# T1N24.22 (Kinase family with leucine-rich repeat domain-containing protein), Arabidopsis thaliana [Q9XGZ2]

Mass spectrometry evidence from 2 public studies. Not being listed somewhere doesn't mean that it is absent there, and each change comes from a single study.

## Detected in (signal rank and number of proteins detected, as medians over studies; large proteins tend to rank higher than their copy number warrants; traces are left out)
whole plant	#5100 of 10000 (1 study)

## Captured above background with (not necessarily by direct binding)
YFP-RH3 pull-down vs untransformed control, Pst DC3000 hrcC- inoculated — anti-GFP pull-downs from leaves of adult Arabidopsis thaliana plants inoculated with Pseudomonas syringae pv. tomato DC3000 hrcC- — quantified only in RH3 hrcC- (n=3)
YFP-RH3 pull-down vs untransformed control, Pst DC3000 (HopZ1a) inoculated — anti-GFP pull-downs from leaves of adult Arabidopsis thaliana plants inoculated with Pseudomonas syringae pv. tomato DC3000 (HopZ1a) — quantified only in RH3 HopZ1a (n=3)